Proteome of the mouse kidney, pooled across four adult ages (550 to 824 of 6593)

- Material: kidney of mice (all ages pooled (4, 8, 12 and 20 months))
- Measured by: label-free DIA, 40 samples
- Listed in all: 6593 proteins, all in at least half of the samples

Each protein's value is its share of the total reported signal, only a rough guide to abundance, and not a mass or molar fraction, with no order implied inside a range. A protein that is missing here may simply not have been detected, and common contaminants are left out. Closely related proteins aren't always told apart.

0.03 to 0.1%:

| gene | description |
| --- | --- |
| Acad10 | Acyl-CoA dehydrogenase family member 10 |
| Acad9 | Complex I assembly factor ACAD9, mitochondrial |
| Acat2 | Acetyl-CoA acetyltransferase, cytosolic |
| Acot4 | Peroxisomal succinyl-coenzyme A thioesterase |
| Acsl6 | Long-chain-fatty-acid--CoA ligase 6 |
| Actr2 | Actin-related protein 2 |
| Amt | Aminomethyltransferase, mitochondrial |
| Anxa2 | Annexin A2 |
| Ap2s1 | AP-2 complex subunit sigma |
| Atp6v0a4 | V-type proton ATPase 116 kDa subunit a 4 |
| Atp6v1d | V-type proton ATPase subunit D |
| Atp6v1h | V-type proton ATPase subunit H |
| Clic1 | Chloride intracellular channel protein 1 |
| Dynll2 | Dynein light chain 2, cytoplasmic |
| Ech1 | Delta(3,5)-Delta(2,4)-dienoyl-CoA isomerase, mitochondrial |
| Eef1g | Elongation factor 1-gamma |
| Gclm | Glutamate--cysteine ligase regulatory subunit |
| Gnai2 | Guanine nucleotide-binding protein G(i) subunit alpha-2 |
| Gpx3 | Glutathione peroxidase 3 |
| Hnrnpd | Heterogeneous nuclear ribonucleoprotein D0 |
| Hnrnpf | Heterogeneous nuclear ribonucleoprotein F |
| Hnrnph2 | Heterogeneous nuclear ribonucleoprotein H2 |
| Hsd17b8 | (3R)-3-hydroxyacyl-CoA dehydrogenase |
| Mettl26 | Methyltransferase-like 26 |
| Myo6 | Unconventional myosin-VI |
| Ndufb7 | NADH dehydrogenase [ubiquinone] 1 beta subcomplex subunit 7 |
| Ndufs6 | NADH dehydrogenase [ubiquinone] iron-sulfur protein 6, mitochondrial |
| Nit1 | Deaminated glutathione amidase |
| Ogdhl | Oxoglutarate dehydrogenase (succinyl-transferring) |
| Pgd | 6-phosphogluconate dehydrogenase, decarboxylating |
| Rdx | Radixin |
| Rpl11 | Large ribosomal subunit protein uL5 |
| Rpl30 | Large ribosomal subunit protein eL30 |
| Rpl5 | Large ribosomal subunit protein uL18 |
| Rpl9 | Large ribosomal subunit protein uL6 |
| Rplp2 | Large ribosomal subunit protein P2 |
| Slc22a6 | Solute carrier family 22 member 6 |
| Slc22a8 | Organic anion transporter 3 |
| Sugct | Succinyl-CoA:glutarate CoA-transferase |
| Sypl1 | Synaptophysin-like protein 1 |
| Tmem126a | Transmembrane protein 126A |
| Trap1 | Heat shock protein 75 kDa, mitochondrial |
| Txndc17 | Thioredoxin domain-containing protein 17 |
| Vps35 | Vacuolar protein sorting-associated protein 35 |
| Ywhab | 14-3-3 protein beta/alpha |

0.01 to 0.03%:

| symbol | description |
| --- | --- |
| Acaa1a | 3-ketoacyl-CoA thiolase A, peroxisomal |
| Acad11 | Acyl-CoA dehydrogenase family member 11 |
| Acad12 | Acyl-Coenzyme A dehydrogenase family, member 12 |
| Ace | Angiotensin-converting enzyme |
| Acox3 | Peroxisomal acyl-coenzyme A oxidase 3 |
| Acp1 | Low molecular weight phosphotyrosine protein phosphatase |
| Acsm3 | Acyl-coenzyme A synthetase ACSM3, mitochondrial |
| Actn1 | Alpha-actinin-1 |
| Actr3 | Actin-related protein 3 |
| Acy1 | Aminoacylase-1 |
| Adhfe1 | Hydroxyacid-oxoacid transhydrogenase, mitochondrial |
| Afg2a | ATPase family gene 2 protein homolog A |
| Agpat3 | 1-acyl-sn-glycerol-3-phosphate acyltransferase gamma |
| Agxt2 | Alanine--glyoxylate aminotransferase 2, mitochondrial |
| Akr1c14 | 3-alpha-hydroxysteroid dehydrogenase type 1 |
| Akr1d1 | Aldo-keto reductase family 1 member D1 |
| Aldh3a2 | Aldehyde dehydrogenase family 3 member A2 |
| Alpl | Alkaline phosphatase, tissue-nonspecific isozyme |
| Anxa4 | Annexin A4 |
| Anxa6 | Annexin A6 |
| Ap1b1 | AP-1 complex subunit beta-1 |
| Ap2b1 | AP-2 complex subunit beta |
| Ap2m1 | AP-2 complex subunit mu |
| Arf4 | ADP-ribosylation factor 4 |
| Arl8b | ADP-ribosylation factor-like protein 8B |
| Arpc2 | Actin-related protein 2/3 complex subunit 2 |
| Arrdc1 | Arrestin domain-containing protein 1 |
| Aspa | Aspartoacylase |
| Atp2a2 | Sarcoplasmic/endoplasmic reticulum calcium ATPase 2 |
| Atp5mj | ATP synthase F(0) complex subunit j, mitochondrial |
| Bckdha | 2-oxoisovalerate dehydrogenase subunit alpha, mitochondrial |
| Bhmt | Betaine--homocysteine S-methyltransferase 1 |
| Cap1 | Adenylyl cyclase-associated protein 1 |
| Cbr4 | 3-oxoacyl-[acyl-carrier-protein] reductase |
| Cct2 | T-complex protein 1 subunit beta |
| Cct3 | T-complex protein 1 subunit gamma |
| Cisd3 | CDGSH iron-sulfur domain-containing protein 3, mitochondrial |
| Ckmt1 | Creatine kinase U-type, mitochondrial |
| Cmpk1 | UMP-CMP kinase |
| Comt | Catechol O-methyltransferase |
| Coq9 | Ubiquinone biosynthesis protein COQ9, mitochondrial |
| Cpne3 | Copine-3 |
| Csrp2 | Cysteine and glycine-rich protein 2 |
| Ctnna1 | Catenin alpha-1 |
| Ctsd | Cathepsin D |
| Cubn | Cubilin |
| Cyp2j5 | Cytochrome P450 2J5 |
| Dab2 | Disabled homolog 2 |
| Dcxr | L-xylulose reductase |
| Ddx3x | ATP-dependent RNA helicase DDX3X |
| Dera | Deoxyribose-phosphate aldolase |
| Dhfr | Dihydrofolate reductase |
| Dhrs1 | Dehydrogenase/reductase SDR family member 1 |
| Dpp4 | Dipeptidyl peptidase 4 |
| Dpysl2 | Dihydropyrimidinase-related protein 2 |
| Ehd1 | EH domain-containing protein 1 |
| Ehd4 | EH domain-containing protein 4 |
| Eml2 | Echinoderm microtubule-associated protein-like 2 |
| Enpep | Glutamyl aminopeptidase |
| Erlin2 | Erlin-2 |
| Fahd2a | Oxaloacetate tautomerase Fahd2a, mitochondrial |
| Fhl1 | Four and a half LIM domains protein 1 |
| Fkbp1a | Peptidyl-prolyl cis-trans isomerase FKBP1A |
| Fkbp2 | Peptidyl-prolyl cis-trans isomerase FKBP2 |
| Fkbp4 | Peptidyl-prolyl cis-trans isomerase FKBP4 |
| Flna | Filamin-A |
| Flnb | Filamin-B |
| Fth1 | Ferritin heavy chain |
| G6pdx | Glucose-6-phosphate 1-dehydrogenase X |
| Galm | Galactose mutarotase |
| Gcsh | Glycine cleavage system H protein, mitochondrial |
| Glod4 | Glyoxalase domain-containing protein 4 |
| Gls | Glutaminase kidney isoform, mitochondrial |
| Glul | Glutamine synthetase |
| Glyctk | Glycerate kinase |
| Gmpr2 | GMP reductase 2 |
| Gna11 | Guanine nucleotide-binding protein subunit alpha-11 |
| Gnai3 | Guanine nucleotide-binding protein G(i) subunit alpha-3 |
| Gnpda1 | Glucosamine-6-phosphate deaminase 1 |
| Gsr | Glutathione reductase, mitochondrial |
| Gstm2 | Glutathione S-transferase Mu 2 |
| Gsto1 | Glutathione S-transferase omega-1 |
| Hacl1 | 2-hydroxyacyl-CoA lyase 1 |
| Hagh | Hydroxyacylglutathione hydrolase, mitochondrial |
| Hdgf | Hepatoma-derived growth factor |
| Hnrnpab | Heterogeneous nuclear ribonucleoprotein A/B |
| Hnrnpl | Heterogeneous nuclear ribonucleoprotein L |
| Hprt1 | Hypoxanthine-guanine phosphoribosyltransferase |
| Hpx | Hemopexin |
| Hsd3b3 | 3 beta-hydroxysteroid dehydrogenase/Delta 5-->4-isomerase type 3 |
| Hsd3b9 | Hydroxy-delta-5-steroid dehydrogenase, 3 beta- and steroid delta-isomerase 9 |
| Huwe1 | E3 ubiquitin-protein ligase HUWE1 |
| Iars2 | Isoleucine--tRNA ligase, mitochondrial |
| Ighg2c | Immunoglobulin heavy constant gamma 2C |
| Impa1 | Inositol monophosphatase 1 |
| Itgb1 | Integrin beta-1 |
| Kyat1 | Kynurenine--oxoglutarate transaminase 1 |
| Lasp1 | LIM and SH3 domain protein 1 |
| Letm1 | Mitochondrial proton/calcium exchanger protein |
| Lgals1 | Galectin-1 |
| Lgmn | Legumain |
| Lonp1 | Lon protease homolog, mitochondrial |
| Lrpap1 | Alpha-2-macroglobulin receptor-associated protein |
| Lrpprc | Leucine-rich PPR motif-containing protein, mitochondrial |
| Lyplal1 | Lysophospholipase-like protein 1 |
| Mecr | Enoyl-[acyl-carrier-protein] reductase, mitochondrial |
| Mme | Neprilysin |
| Mpst | 3-mercaptopyruvate sulfurtransferase |
| Mrpl12 | Large ribosomal subunit protein bL12m |
| Mrps5 | Small ribosomal subunit protein uS5m |
| mt-Co3 | Cytochrome c oxidase subunit 3 |
| Mt-Cyb | Cytochrome b |
| Mtnd1 | NADH-ubiquinone oxidoreductase chain 1 |
| Mtnd4 | NADH-ubiquinone oxidoreductase chain 4 |
| Nampt | Nicotinamide phosphoribosyltransferase |
| Nat8f1 | N-acetyltransferase 8 (GCN5-related) family member 1 |
| Nccrp1 | F-box only protein 50 |
| Ndufa11 | NADH dehydrogenase [ubiquinone] 1 alpha subcomplex subunit 11 |
| Ndufa3 | NADH dehydrogenase [ubiquinone] 1 alpha subcomplex subunit 3 |
| Ndufb6 | NADH dehydrogenase [ubiquinone] 1 beta subcomplex subunit 6 |
| Nedd8 | Ubiquitin-like protein NEDD8 |
| Nes | Nestin |
| Nit2 | Omega-amidase NIT2 |
| Npc2 | NPC intracellular cholesterol transporter 2 |
| Nqo1 | NAD(P)H dehydrogenase [quinone] 1 |
| Paics | Bifunctional phosphoribosylaminoimidazole carboxylase/phosphoribosylaminoimidazole succinocarboxamide synthetase |
| Papss2 | Bifunctional 3'-phosphoadenosine 5'-phosphosulfate synthase 2 |
| Pcbp2 | Poly(rC)-binding protein 2 |
| Pdia6 | Protein disulfide-isomerase A6 |
| Pdzk1ip1 | PDZK1-interacting protein 1 |
| Pgam2 | Phosphoglycerate mutase 2 |
| Pgls | 6-phosphogluconolactonase |
| Pgm1 | Phosphoglucomutase-1 |
| Pgrmc1 | Membrane-associated progesterone receptor component 1 |
| Plpbp | Pyridoxal phosphate homeostasis protein |
| Pls1 | Plastin-1 |
| Pls3 | Plastin-3 |
| Pnp | Purine nucleoside phosphorylase |
| Ppp1ca | Serine/threonine-protein phosphatase PP1-alpha catalytic subunit |
| Ppp1r13b | Apoptosis-stimulating of p53 protein 1 |
| Ppp2r1a | Serine/threonine-protein phosphatase 2A 65 kDa regulatory subunit A alpha isoform |
| Prkcsh | Glucosidase 2 subunit beta |
| Prodh | Proline dehydrogenase 1, mitochondrial |
| Prps2 | Ribose-phosphate pyrophosphokinase 2 |
| Psma1 | Proteasome subunit alpha type-1 |
| Psma3 | Proteasome subunit alpha type-3 |
| Psma4 | Proteasome subunit alpha type-4 |
| Psmb6 | Proteasome subunit beta type-6 |
| Ptbp1 | Polypyrimidine tract-binding protein 1 |
| Ptgr1 | Prostaglandin reductase 1 |
| Ptgr2 | Prostaglandin reductase 2 |
| Pxmp4 | Peroxisomal membrane protein 4 |
| Qprt | Nicotinate-nucleotide pyrophosphorylase [carboxylating] |
| Rab14 | Ras-related protein Rab-14 |
| Rab1a | Ras-related protein Rab-1A |
| Rab7a | Ras-related protein Rab-7a |
| Rbbp9 | Serine hydrolase RBBP9 |
| Rdh16 | Retinol dehydrogenase 16 |
| Ren1 | Renin-1 |
| Rnh1 | Ribonuclease inhibitor |
| Rpl17 | Large ribosomal subunit protein uL22 |
| Rpl18a | Large ribosomal subunit protein eL20 |
| Rpl23a | Large ribosomal subunit protein uL23 |
| Rpl24 | Large ribosomal subunit protein eL24 |
| Rpl27 | Large ribosomal subunit protein eL27 |
| Rpl31 | Large ribosomal subunit protein eL31 |
| Rpl7 | Large ribosomal subunit protein uL30 |
| Rpn1 | Dolichyl-diphosphooligosaccharide--protein glycosyltransferase subunit 1 |
| Rps15 | Small ribosomal subunit protein uS19 |
| Rps16 | Small ribosomal subunit protein uS9 |
| Rps17 | Small ribosomal subunit protein eS17 |
| Rps19 | Small ribosomal subunit protein eS19 |
| Rps20 | Small ribosomal subunit protein uS10 |
| Rps23 | Small ribosomal subunit protein uS12 |
| Rps28 | Small ribosomal subunit protein eS28 |
| Rps29 | Small ribosomal subunit protein uS14 |
| Rsu1 | Ras suppressor protein 1 |
| S100a6 | Protein S100-A6 |
| Scin | Scinderin |
| Scly | Selenocysteine lyase |
| Sdr39u1 | Epimerase family protein SDR39U1 |
| Sephs2 | Selenide, water dikinase 2 |
| Septin7 | Septin-7 |
| Sfpq | Splicing factor, proline- and glutamine-rich |
| Sfxn3 | Sideroflexin-3 |
| Sh3bgrl3 | SH3 domain-binding glutamic acid-rich-like protein 3 |
| Slc12a1 | Solute carrier family 12 member 1 |
| Slc12a3 | Solute carrier family 12 member 3 |
| Slc17a3 | Solute carrier family 17 (sodium phosphate), member 3 |
| Slc22a12 | Solute carrier family 22 member 12 |
| Slc22a19 | Solute carrier family 22 member 19 |
| Slc22a2 | Solute carrier family 22 member 2 |
| Slc25a12 | Electrogenic aspartate/glutamate antiporter SLC25A12, mitochondrial |
| Slc25a15 | Mitochondrial ornithine transporter 1 |
| Slc34a1 | Sodium-dependent phosphate transport protein 2A |
| Slc37a4 | Solute carrier family 37 (glucose-6-phosphate transporter), member 4 |
| Slc5a1 | Sodium/glucose cotransporter 1 |
| Slc67a1 | Solute carrier family 22 member 18 |
| Slc6a18 | Sodium-dependent neutral amino acid transporter B(0)AT3 |
| Snx3 | Sorting nexin-3 |
| Sptbn2 | Spectrin beta chain |
| Srsf3 | Serine/arginine-rich splicing factor 3 |
| Srsf6 | Serine/arginine-rich splicing factor 6 |
| Strap | Serine-threonine kinase receptor-associated protein |
| Sult1c2 | Sulfotransferase 1C2 |
| Sumo2 | Small ubiquitin-related modifier 2 |
| Syne2 | Nesprin-2 |
| Tagln | Transgelin |
| Tecr | Very-long-chain enoyl-CoA reductase |
| Timm13 | Mitochondrial import inner membrane translocase subunit Tim13 |
| Timm9 | Mitochondrial import inner membrane translocase subunit Tim9 |
| Tln1 | Talin-1 |
| Tmed2 | Transmembrane emp24 domain-containing protein 2 |
| Tmt1b | Thiol S-methyltransferase TMT1B |
| Tns1 | Tensin-1 |
| Tpm4 | Tropomyosin alpha-4 chain |
| Tpmt | Thiopurine S-methyltransferase |
| Tpp1 | Tripeptidyl-peptidase 1 |
| Ttr | Transthyretin |
| Tubb6 | Tubulin beta-6 chain |
| Txnrd1 | Thioredoxin reductase 1, cytoplasmic |
| Uba1 | Ubiquitin-like modifier-activating enzyme 1 |
| Ube2d3 | Ubiquitin-conjugating enzyme E2 D3 |
| Ube2n | Ubiquitin-conjugating enzyme E2 N |
| Ugdh | UDP-glucose 6-dehydrogenase |
| Ugt1a2 | UDP-glucuronosyltransferase 1-2 |
| Vwa8 | von Willebrand factor A domain-containing protein 8 |
| Wdr1 | WD repeat-containing protein 1 |
| Ywhag | 14-3-3 protein gamma |
| Ywhah | 14-3-3 protein eta |